**Felis catus FIS1 (Mitochondrial fission 1 protein)**

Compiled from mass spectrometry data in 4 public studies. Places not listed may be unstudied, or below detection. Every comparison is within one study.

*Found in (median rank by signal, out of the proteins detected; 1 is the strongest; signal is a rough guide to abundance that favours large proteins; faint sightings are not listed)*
skeletal muscle — rank 780 of 2100 (1 study)
renal medulla — rank 880 of 2400 (1 study)
renal cortex — rank 1100 of 2600 (1 study)
blood serum — rank 970 of 1600 (1 study)
oocytes — rank 1400 of 3200 (1 study)